**Arogenate dehydrogenase isoform 2 (Os06g0709000) in Oryza sativa [A3BFA4]**

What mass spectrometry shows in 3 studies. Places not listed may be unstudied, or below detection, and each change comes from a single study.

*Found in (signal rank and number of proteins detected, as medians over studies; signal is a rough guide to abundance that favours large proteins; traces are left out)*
- seed	no. 3500 of 6000 (1 study)
- leaf	no. 5400 of 7800 (3 studies, 2500 to 6300)

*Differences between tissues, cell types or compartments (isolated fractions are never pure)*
- seed vs leaf — Oryza sativa — 1.7× higher (n=3)